Bacteroides thetaiotaomicron ffh, Signal recognition particle protein [Q8A7C3]

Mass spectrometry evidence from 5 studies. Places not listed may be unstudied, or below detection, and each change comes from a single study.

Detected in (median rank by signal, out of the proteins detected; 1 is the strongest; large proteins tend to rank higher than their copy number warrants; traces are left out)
- cultured cells — rank 320 of 1900 (4 studies, 250 to 380)
- cultured cells (Bacteroides thetaiotaomicron with Agathobacter rectalis) — rank 330 of 2000 (1 study)

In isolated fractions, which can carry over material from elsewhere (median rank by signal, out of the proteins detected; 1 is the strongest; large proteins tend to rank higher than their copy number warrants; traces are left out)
- cultured cells, membranes — rank 310 of 3200 (1 study)